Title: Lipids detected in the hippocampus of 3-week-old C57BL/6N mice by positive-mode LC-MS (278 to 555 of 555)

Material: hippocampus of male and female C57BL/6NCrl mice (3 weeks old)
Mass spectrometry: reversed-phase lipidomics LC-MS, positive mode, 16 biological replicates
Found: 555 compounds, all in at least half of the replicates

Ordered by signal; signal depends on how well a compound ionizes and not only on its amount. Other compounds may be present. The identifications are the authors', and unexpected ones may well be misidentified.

278. TG 56:7
279. HexCer 18:1;O2/16:0
280. PC 15:0_20:4
281. PE P-40:3 or PE O-40:4
282. SM 42:1;O3
283. SHexCer d36:2
284. PE O-32:0
285. PC 31:1
286. PE 41:6
287. TG 16:0_18:2_22:6
288. CE 20:4
289. PE 40:3
290. PC 56:9
291. DG 22:0_18:1
292. HexCer 18:1;O2/18:1
293. PC 52:6
294. PE 46:10
295. Cer 18:2;O2/24:1
296. TG 18:0_20:4_20:4
297. LPE O-18:1 or LPE P-18:0
298. PS 40:2
299. PE 44:11
300. PC 54:5
301. SM 42:4;O2
302. PC O-40:4 or PC P-40:3
303. PS 38:6
304. PC 54:7
305. DG 18:1_18:2
306. PC 15:0_18:2
307. PC 52:5
308. PC O-29:6 or PC P-29:5
309. DG 18:1_20:1
310. DG 16:0_18:0
311. PE 41:7
312. LPC 24:0
313. PS 38:3
314. TG 18:1_18:1_22:6
315. TG 16:0_18:1_22:5
316. PC 37:5
317. PC 44:2
318. TG 18:1_20:4_22:6
319. TG 16:0_18:0_20:0
320. PC 41:6
321. PC O-25:6 or PC P-25:5
322. PS 42:6
323. PI-Cer d35:0;O
324. PE O-38:5 or PE P-38:4 | seen in 10 of 16
325. PC 52:4
326. PS 42:4
327. SM 32:1;O2
328. PC O-55:6 or PC P-55:5
329. TG 18:1_18:2_22:6
330. PC 37:6
331. SM 34:1;O3
332. PC 29:0
333. PC 39:2
334. PC O-27:6 or PC P-27:5
335. LPE 18:1
336. PS 44:9
337. PC 44:7
338. TG 16:0_18:2_20:5
339. TG 14:0_16:0_18:2
340. TG 16:0_18:2_18:2
341. PE 36:0
342. TG 16:0_18:1_22:4
343. PC 26:1_20:4
344. TG 18:0_22:6_22:6
345. DG 18:0_22:4
346. PE 37:1
347. PC 44:1
348. TG 18:1_18:2_18:2
349. Sphingosine 20:1
350. PE 38:7
351. LPC 18:2
352. PC 58:12
353. PC O-42:6 or PC P-42:5
354. TG 46:1
355. TG 16:0_22:4_22:6
356. PS 42:1
357. LPC 20:1
358. PC 32:3
359. PS 42:2
360. PE O-39:1 or PE P-39:0
361. DG 18:1_24:1
362. DG 18:1_22:1
363. LPC 20:0
364. TG 49:1
365. Cer 37:1;O2
366. LPE O-16:1 or LPE P-16:0
367. DG 20:0_20:4
368. PC O-38:0
369. TG 18:0_18:0_22:6
370. TG 47:0
371. PS 39:6
372. PE P-18:0_22:0 or PE O-18:1_22:0
373. DG 16:0_18:2
374. SHexCer 18:1;O2/16:0
375. SHexCer 18:1;O2/22:1
376. PC O-42:4 or PC P-42:3
377. LPC 16:1
378. LPC 22:0
379. PE 42:5
380. PI 38:3
381. TG 14:0_16:0_22:6
382. PC P-36:5 or PC O-36:6
383. TG 44:0
384. TG 16:0_18:1_22:3
385. LPE O-18:2
386. SM 41:2;O2
387. PC 58:11
388. PI 40:4
389. DG 16:0_22:4
390. PE P-18:1_24:1 or PE O-18:2_24:1
391. TG 16:0_18:1_22:0
392. TG 18:0_18:1_20:3
393. PE 36:5
394. PC O-38:6 or PC P-38:5
395. PC 17:1_18:2
396. TG 18:0_18:1_20:1
397. HexCer 17:1;O3/24:0;O
398. DG 16:0_20:3
399. PI-Cer d38:4;O
400. PC 50:4
401. LPC 24:6
402. TG 16:0_18:2_20:4
403. SHexCer 18:1;O2/20:0;O
404. TG 56:0
405. SM 43:1;O2
406. PC O-31:6 or PC P-31:5
407. PC 22:0_20:3
408. PS 34:2
409. TG 15:0_16:0_18:2
410. PC 58:10
411. DG 20:1_20:4
412. PC O-30:6 or PC P-30:5
413. TG 18:1_18:2_18:3
414. TG 18:1_18:1_22:0
415. PS 36:3
416. CAR 12:0
417. PC 39:7
418. CAR 18:2
419. PC 41:7
420. SM 33:1;O2
421. Cer 18:1;O2/21:0
422. TG 58:1
423. TG 46:2
424. PC 44:6
425. BMP 18:1_22:6
426. PC O-40:11 or PC P-40:10
427. PC 56:7
428. TG 16:0_17:0_18:0
429. LPE 20:3
430. TG 50:3
431. LPE 20:0
432. PC 35:4
433. CAR 14:1
434. TG 48:6
435. PC 56:6
436. TG 18:1_18:1_24:0
437. Cer 18:1;O2/22:0
438. TG 18:1_22:6_22:6
439. TG 52:5
440. LPE 24:4
441. DG 18:1_22:4
442. TG 16:0_17:1_18:1
443. PI 30:0
444. LPE O-27:6 or LPE P-27:5
445. TG 16:0_22:5_22:6
446. LPC 20:2
447. LPC 22:4
448. TG 18:0_18:1_22:4
449. DG 32:1
450. PC 44:3
451. TG 44:1
452. CAR 20:1
453. CAR 22:6
454. PC O-30:7 or PC P-30:6
455. TG 36:0
456. LPC 14:0
457. PC 46:4
458. CE 18:4 | seen in 13 of 16
459. DG 18:2_20:4
460. CAR 22:4
461. CAR 15:2
462. PC 46:12
463. PI-Cer d40:0;O | seen in 15 of 16
464. TG 40:0
465. PC 40:8
466. LPE 24:5
467. TG 18:1_18:2_24:0
468. PC 60:12
469. TG 16:0_17:0_18:1
470. PC 37:3 | seen in 15 of 16
471. LPC O-16:1
472. BMP 20:4_20:4
473. TG 42:0
474. TG 14:0_15:0_16:0
475. CL 34:1_36:2 | seen in 15 of 16
476. LPC 19:0
477. HexCer d46:4
478. LPE 26:6
479. CAR 20:0
480. TG 18:1_18:2_22:0
481. PS 24:0_18:1
482. TG 50:4
483. TG 51:3
484. TG 18:1_18:1_22:4
485. PE 23:1 | seen in 15 of 16
486. TG 56:5
487. DG 17:0_18:1
488. PI 36:2 | seen in 12 of 16
489. TG 48:3
490. LPC P-16:0 or LPC O-16:1
491. LPC O-18:1
492. LPC 24:1
493. LPC 20:3/0:0
494. Sphinganine 20:0
495. CAR 17:0
496. PI 36:5
497. PC O-32:6 or PC P-32:5 | seen in 14 of 16
498. LPC 22:1
499. LPE 22:1 | seen in 13 of 16
500. Cer 18:1;O2/24:3 | seen in 11 of 16
501. TG 17:1_18:1_18:2 | seen in 15 of 16
502. PC O-40:8 or PC P-40:7 | seen in 10 of 16
503. LPE 18:2
504. TG 17:0_18:1_18:1
505. PC O-36:9 or PC P-36:8
506. SM 30:1;O2
507. TG 38:0
508. LPC 15:0
509. SHexCer 18:1;O2/18:0;O | seen in 14 of 16
510. LPE 16:1 | seen in 15 of 16
511. LPE 21:0 | seen in 15 of 16
512. Cer 18:1;O2/26:0
513. LPC O-18:0
514. LPC O-22:1 or LPC P-22:0 | seen in 15 of 16
515. LPC 26:3 | seen in 13 of 16
516. CAR 10:0
517. LPE 20:2 | seen in 15 of 16
518. PC O-29:7 or PC P-29:6
519. TG 14:0_16:1_20:4 | seen in 8 of 16
520. Cer 18:2;O2/24:0
521. TG 54:4 | seen in 15 of 16
522. CAR 8:1 | seen in 15 of 16
523. TG 15:0_16:1_18:2 | seen in 15 of 16
524. TG 53:1 | seen in 15 of 16
525. TG 56:3
526. LPE 24:6 | seen in 14 of 16
527. LPC 26:0 | seen in 15 of 16
528. Cer 18:2;O2/21:0
529. LPE 22:3
530. DG 18:2_18:2 | seen in 12 of 16
531. TG 56:4 | seen in 15 of 16
532. PC O-43:8 or PC P-43:7 | seen in 13 of 16
533. SM 36:3;O2 | seen in 15 of 16
534. TG 17:0_18:1_18:2 | seen in 15 of 16
535. TG 44:2 | seen in 12 of 16
536. PC 35:5 | seen in 8 of 16
537. PC 35:3 | seen in 13 of 16
538. PC O-44:5 or PC P-44:4 | seen in 14 of 16
539. TG 14:0_18:2_18:3 | seen in 8 of 16
540. TG 42:1 | seen in 13 of 16
541. CAR 10:1
542. LPC 22:5
543. LPC 24:5 | seen in 9 of 16
544. TG 46:3 | seen in 14 of 16
545. LPC 17:1 | seen in 14 of 16
546. PC O-30:5 or PC P-30:4 | seen in 8 of 16
547. LPE 22:2 | seen in 8 of 16
548. Sphinganine 24:0 | seen in 9 of 16
549. TG 18:2_20:4_20:5
550. TG 10:0_18:1_18:2
551. PC O-34:7 or PC P-34:6 | seen in 10 of 16
552. TG 58:4 | seen in 8 of 16
553. LPC 21:0 | seen in 9 of 16
554. TG 17:1_18:2_18:2 | seen in 9 of 16
555. TG 56:9